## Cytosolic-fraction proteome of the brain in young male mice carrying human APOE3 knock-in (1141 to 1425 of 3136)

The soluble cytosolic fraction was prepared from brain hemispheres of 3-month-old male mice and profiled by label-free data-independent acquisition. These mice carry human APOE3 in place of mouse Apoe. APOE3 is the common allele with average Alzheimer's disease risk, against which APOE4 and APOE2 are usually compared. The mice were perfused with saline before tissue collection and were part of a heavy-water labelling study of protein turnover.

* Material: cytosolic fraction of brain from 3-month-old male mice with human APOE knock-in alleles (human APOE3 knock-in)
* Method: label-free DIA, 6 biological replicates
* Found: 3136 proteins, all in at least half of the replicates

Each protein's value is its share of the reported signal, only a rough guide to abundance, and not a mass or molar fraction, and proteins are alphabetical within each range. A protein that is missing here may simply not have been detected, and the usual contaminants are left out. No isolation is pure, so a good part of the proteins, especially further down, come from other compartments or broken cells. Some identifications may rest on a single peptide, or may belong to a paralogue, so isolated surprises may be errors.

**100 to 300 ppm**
gene	name
Abi1	Abl interactor 1
Acss2	Acetyl-coenzyme A synthetase, cytoplasmic
Akap5	A-kinase anchor protein 5
Ankfy1	Rabankyrin-5
Ap1s1	AP-1 complex subunit sigma-1A
Apeh	Acylamino-acid-releasing enzyme
Apoa1	Apolipoprotein A-I
Arl2	ADP-ribosylation factor-like protein 2
Armc6	Armadillo repeat-containing protein 6
Atat1	Alpha-tubulin N-acetyltransferase 1
Atg3	Ubiquitin-like-conjugating enzyme ATG3
Blvrb	Flavin reductase (NADPH)
Braf	Serine/threonine-protein kinase B-raf
Cadm4	Cell adhesion molecule 4
Capza1	F-actin-capping protein subunit alpha-1
Cdipt	CDP-diacylglycerol--inositol 3-phosphatidyltransferase
Ciapin1	Anamorsin
Cmpk2	UMP-CMP kinase 2, mitochondrial
Coasy	Bifunctional coenzyme A synthase
Copb2	Coatomer subunit beta'
Coro2b	Coronin-2B
Cpe	Carboxypeptidase E
Cryl1	Lambda-crystallin homolog
Csnk2a2	Casein kinase II subunit alpha'
Cul1	Cullin-1
Cul2	Cullin-2
Cul4b	Cullin-4B
Dclk2	Serine/threonine-protein kinase DCLK2
Ddx1	ATP-dependent RNA helicase DDX1
Ddx6	Probable ATP-dependent RNA helicase DDX6
Eif3a	Eukaryotic translation initiation factor 3 subunit A
Eif3f	Eukaryotic translation initiation factor 3 subunit F
Eif3k	Eukaryotic translation initiation factor 3 subunit K
Eif3l	Eukaryotic translation initiation factor 3 subunit L
Eif4g1	Eukaryotic translation initiation factor 4 gamma 1
Eloc	Elongin-C
Ephx2	Bifunctional epoxide hydrolase 2
Etf1	Eukaryotic peptide chain release factor subunit 1
Ewsr1	RNA-binding protein EWS
Farsb	Phenylalanine--tRNA ligase beta subunit
Fbxl16	F-box/LRR-repeat protein 16
Fgf1	Fibroblast growth factor 1
Fhl1	Four and a half LIM domains protein 1
Fsd1	Fibronectin type III and SPRY domain-containing protein 1
Fubp1	Far upstream element-binding protein 1
Gaa	Lysosomal alpha-glucosidase
Gabarapl2	Gamma-aminobutyric acid receptor-associated protein-like 2
Galk1	Galactokinase
Ggct	Gamma-glutamylcyclotransferase
Gnai2	Guanine nucleotide-binding protein G(i) subunit alpha-2
Gnaq	Guanine nucleotide-binding protein G(q) subunit alpha
Gstz1	Maleylacetoacetate isomerase
Gucy1a1	Guanylate cyclase soluble subunit alpha-1
Gyg1	Glycogenin-1
Hapln2	Hyaluronan and proteoglycan link protein 2
Hapln4	Hyaluronan and proteoglycan link protein 4
Impact	Protein IMPACT
Ipo5	Importin-5
Kgd4	Alpha-ketoglutarate dehydrogenase component 4
Klc2	Kinesin light chain 2
Kpna3	Importin subunit alpha-4
Ktn1	Kinectin
Kyat1	Kynurenine--oxoglutarate transaminase 1
Mettl26	Methyltransferase-like 26
Mpp1	55 kDa erythrocyte membrane protein
Msra	Mitochondrial peptide methionine sulfoxide reductase
Mtco2	Cytochrome c oxidase subunit 2
Nampt	Nicotinamide phosphoribosyltransferase
Naxd	ATP-dependent (S)-NAD(P)H-hydrate dehydratase
Nit2	Omega-amidase NIT2
Nme3	Nucleoside diphosphate kinase 3
Nmt2	Glycylpeptide N-tetradecanoyltransferase 2
Nqo1	NAD(P)H dehydrogenase [quinone] 1
Nudt5	ADP-sugar pyrophosphatase
Numbl	Numb-like protein
Pacsin2	Protein kinase C and casein kinase substrate in neurons protein 2
Pak3	Serine/threonine-protein kinase PAK 3
Pbdc1	Protein PBDC1
Pcbp3	Poly(rC)-binding protein 3
Pcnp	PEST proteolytic signal-containing nuclear protein
Plcl1	Inactive phospholipase C-like protein 1
Pmm1	Phosphomannomutase 1
Pmm2	Phosphomannomutase 2
Por	NADPH--cytochrome P450 reductase
Ppm1f	Protein phosphatase 1F
Ppp2r5b	Serine/threonine-protein phosphatase 2A 56 kDa regulatory subunit beta isoform
Prxl2a	Peroxiredoxin-like 2A
Ptgds	Prostaglandin-H2 D-isomerase
Ptk2b	Protein-tyrosine kinase 2-beta
Rab3gap2	Rab3 GTPase-activating protein non-catalytic subunit
Rab4b	Ras-related protein Rab-4B
Rabggtb	Geranylgeranyl transferase type-2 subunit beta
Rac3	Ras-related C3 botulinum toxin substrate 3
Rheb	GTP-binding protein Rheb
Rims3	Regulating synaptic membrane exocytosis protein 3
Rnf14	E3 ubiquitin-protein ligase RNF14
Rnmt	mRNA cap guanine-N(7) methyltransferase
Rpl19	Large ribosomal subunit protein eL19
Rps11	Small ribosomal subunit protein uS17
Rps24	Small ribosomal subunit protein eS24
Rraga	Ras-related GTP-binding protein A
Sacm1l	Phosphatidylinositol-3-phosphatase SAC1
Sart3	Spliceosome associated factor 3, U4/U6 recycling protein
Scrn3	Secernin-3
Sh3gl1	Endophilin-A2
Slc25a3	Solute carrier family 25 member 3
Slk	STE20-like serine/threonine-protein kinase
Snrpd3	Small nuclear ribonucleoprotein Sm D3
Stard10	START domain-containing protein 10
Tagln	Transgelin
Tcea1	Transcription elongation factor A protein 1
Tecpr1	Tectonin beta-propeller repeat-containing protein 1
Tigar	Fructose-2,6-bisphosphatase TIGAR
Tpp1	Tripeptidyl-peptidase 1
Ttc1	Tetratricopeptide repeat protein 1
Uap1l1	UDP-N-acetylhexosamine pyrophosphorylase-like protein 1
Uba2	SUMO-activating enzyme subunit 2
Uba5	Ubiquitin-like modifier-activating enzyme 5
Uba6	Ubiquitin-like modifier-activating enzyme 6
Ube3a	Ubiquitin-protein ligase E3A
Ubxn6	UBX domain-containing protein 6
Uchl5	Ubiquitin carboxyl-terminal hydrolase isozyme L5
Wdr44	WD repeat-containing protein 44
Wdr77	Methylosome protein WDR77
Zc2hc1a	Zinc finger C2HC domain-containing protein 1A

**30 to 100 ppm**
symbol	description
Aamdc	Mth938 domain-containing protein
Aarsd1	Alanyl-tRNA editing protein Aarsd1
Abce1	ATP-binding cassette sub-family E member 1
Acadm	Medium-chain specific acyl-CoA dehydrogenase, mitochondrial
Acads	Short-chain specific acyl-CoA dehydrogenase, mitochondrial
Add3	Gamma-adducin
Ado	2-aminoethanethiol dioxygenase
Adprs	ADP-ribosylhydrolase ARH3
Agap2	Arf-GAP with GTPase, ANK repeat and PH domain-containing protein 2
Agfg2	Arf-GAP domain and FG repeat-containing protein 2
Aimp2	Aminoacyl tRNA synthase complex-interacting multifunctional protein 2
Ak5	Adenylate kinase isoenzyme 5
Akr1b8	Aldose reductase-related protein 2
Api5	Apoptosis inhibitor 5
Arfgap1	ADP-ribosylation factor GTPase-activating protein 1
Arhgap5	Rho GTPase-activating protein 5
Arl1	ADP-ribosylation factor-like protein 1
Arl6	ADP-ribosylation factor-like protein 6
Asap1	Arf-GAP with SH3 domain, ANK repeat and PH domain-containing protein 1
Asl	Argininosuccinate lyase
Atp12a	Potassium-transporting ATPase alpha chain 2
Atp2b4	Plasma membrane calcium-transporting ATPase 4
Atp8a1	Phospholipid-transporting ATPase IA
Birc6	Dual E2 ubiquitin-conjugating enzyme/E3 ubiquitin-protein ligase BIRC6
Bsn	Protein bassoon
C1qb	Complement C1q subcomponent subunit B
Calu	Calumenin
Camk1	Calcium/calmodulin-dependent protein kinase type 1
Camk2g	Calcium/calmodulin-dependent protein kinase type II subunit gamma
Caprin1	Caprin-1
Carmil2	Capping protein, Arp2/3 and myosin-I linker protein 2
Cbs	Cystathionine beta-synthase
Chkb	Choline/ethanolamine kinase
Ckm	Creatine kinase M-type
Clint1	Clathrin interactor 1
Clvs1	Clavesin-1
Cnot1	CCR4-NOT transcription complex subunit 1
Comt	Catechol O-methyltransferase
Coro7	Coronin-7
Cpne1	Copine-1
Csde1	Cold shock domain-containing protein E1
Cyb5a	Cytochrome b5
Ddx5	Probable ATP-dependent RNA helicase DDX5
Denr	Density-regulated protein
Dnaja1	DnaJ homolog subfamily A member 1
Dnajc5	DnaJ homolog subfamily C member 5
Dpp6	A-type potassium channel modulatory protein DPP6
Dync1i2	Cytoplasmic dynein 1 intermediate chain 2
Ecpas	Proteasome adapter and scaffold protein ECM29
Eif2s2	Eukaryotic translation initiation factor 2 subunit 2
Eif3d	Eukaryotic translation initiation factor 3 subunit D
Eif4a3	Eukaryotic initiation factor 4A-III
Eif6	Eukaryotic translation initiation factor 6
Elavl1	ELAV-like protein 1
Ethe1	Persulfide dioxygenase ETHE1, mitochondrial
Farp1	FERM, ARHGEF and pleckstrin domain-containing protein 1
Fto	Alpha-ketoglutarate-dependent dioxygenase FTO
Gamt	Guanidinoacetate N-methyltransferase
Gapvd1	GTPase-activating protein and VPS9 domain-containing protein 1
Gart	Trifunctional purine biosynthetic protein adenosine-3
Ggps1	Geranylgeranyl pyrophosphate synthase
Gna11	Guanine nucleotide-binding protein subunit alpha-11
Gnaz	Guanine nucleotide-binding protein G(z) subunit alpha
Gpt	Alanine aminotransferase 1
Gsn	Gelsolin
Guk1	Guanylate kinase
Hadhb	Trifunctional enzyme subunit beta, mitochondrial
Hcfc1	Host cell factor 1
Hdac2	Histone deacetylase 2
Hmgcs1	Hydroxymethylglutaryl-CoA synthase, cytoplasmic
Hnrnpll	Heterogeneous nuclear ribonucleoprotein L-like
Hnrnpul2	Heterogeneous nuclear ribonucleoprotein U-like protein 2
Huwe1	E3 ubiquitin-protein ligase HUWE1
Impdh2	Inosine-5'-monophosphate dehydrogenase 2
Inpp4a	Inositol polyphosphate-4-phosphatase type I A
Isoc2a	Isochorismatase domain-containing protein 2A
Kifbp	KIF-binding protein
Lcp1	Plastin-2
M6pr	Cation-dependent mannose-6-phosphate receptor
Map1lc3b	Microtubule-associated protein 1 light chain 3 beta
Map7d1	MAP7 domain-containing protein 1
Me3	NADP-dependent malic enzyme, mitochondrial
Mon2	Protein MON2 homolog
Mpst	3-mercaptopyruvate sulfurtransferase
Mtcl3	Microtubule cross-linking factor 3
Myh14	Myosin-14
Myh9	Myosin-9
Nfu1	NFU1 iron-sulfur cluster scaffold homolog, mitochondrial
Nit1	Deaminated glutathione amidase
Nln	Neurolysin, mitochondrial
Nt5dc3	5'-nucleotidase domain-containing protein 3
Oplah	5-oxoprolinase
Oscp1	Protein OSCP1
Pa2g4	Proliferation-associated protein 2G4
Pcyox1	Prenylcysteine oxidase 1
Pdcd6	Programmed cell death protein 6
Pde6d	Retinal rod rhodopsin-sensitive cGMP 3',5'-cyclic phosphodiesterase subunit delta
Pdia4	Protein disulfide-isomerase A4
Phactr1	Phosphatase and actin regulator 1
Phospho1	Phosphoethanolamine/phosphocholine phosphatase
Pip4k2c	Phosphatidylinositol 5-phosphate 4-kinase type-2 gamma
Pkia	cAMP-dependent protein kinase inhibitor alpha
Plaa	Phospholipase A-2-activating protein
Plcg1	1-phosphatidylinositol 4,5-bisphosphate phosphodiesterase gamma-1
Plcl2	Inactive phospholipase C-like protein 2
Ppm1b	Protein phosphatase 1B
Ppm1e	Protein phosphatase 1E
Ppm1h	Protein phosphatase 1H
Ppp1r2	Protein phosphatase inhibitor 2
Ppp1r3f	Protein phosphatase 1 regulatory subunit 3F
Ppp2r1b	Serine/threonine-protein phosphatase 2A 65 kDa regulatory subunit A beta isoform
Ppt1	Palmitoyl-protein thioesterase 1
Prkar2a	cAMP-dependent protein kinase type II-alpha regulatory subunit
Prpsap1	Phosphoribosyl pyrophosphate synthase-associated protein 1
Psme2	Proteasome activator complex subunit 2
Psmf1	Proteasome inhibitor PI31 subunit
Q91V76	Ester hydrolase C11orf54 homolog
Rabl6	Rab-like protein 6
RO60	RNA-binding protein Ro60
Rpl10	Large ribosomal subunit protein uL16
Rpl3	Large ribosomal subunit protein uL3
Rps26	Small ribosomal subunit protein eS26
Rragc	Ras-related GTP-binding protein C
Ruvbl1	RuvB-like 1
Ruvbl2	RuvB-like 2
Sarnp	SAP domain-containing ribonucleoprotein
Scamp1	Secretory carrier-associated membrane protein 1
Scg2	Secretogranin-2
Sec13	Protein SEC13 homolog
Septin2	Septin-2
Shroom2	Protein Shroom2
Slc25a5	ADP/ATP translocase 2
Slc6a17	Sodium-dependent neutral amino acid transporter SLC6A17
Sms	Spermine synthase
Snx27	Sorting nexin-27
Snx4	Sorting nexin-4
Snx5	Sorting nexin-5
Srsf2	Serine/arginine-rich splicing factor 2
Ssb	Lupus La protein homolog
Stam	Signal transducing adapter molecule 1
Stk39	STE20/SPS1-related proline-alanine-rich protein kinase
Stub1	E3 ubiquitin-protein ligase CHIP
Suclg2	Succinate--CoA ligase [GDP-forming] subunit beta, mitochondrial
Suox	Sulfite oxidase, mitochondrial
Tagln2	Transgelin-2
Tars3	Threonine--tRNA ligase 2, cytoplasmic
Thumpd1	THUMP domain-containing protein 1
Tmsb4x	Thymosin beta-4
Tnks1bp1	182 kDa tankyrase-1-binding protein
Tomm34	Mitochondrial import receptor subunit TOM34
Trnt1	CCA tRNA nucleotidyltransferase 1, mitochondrial
Ttll12	Tubulin--tyrosine ligase-like protein 12
Ubxn1	UBX domain-containing protein 1
Usp46	Ubiquitin carboxyl-terminal hydrolase 46
Vamp1	Vesicle-associated membrane protein 1
Vcpip1	Deubiquitinating protein VCPIP1
Vdac1	Non-selective voltage-gated ion channel VDAC1
Vmo1	Vitelline membrane outer layer protein 1 homolog
Wipi2	WD repeat domain phosphoinositide-interacting protein 2
Xpo7	Exportin-7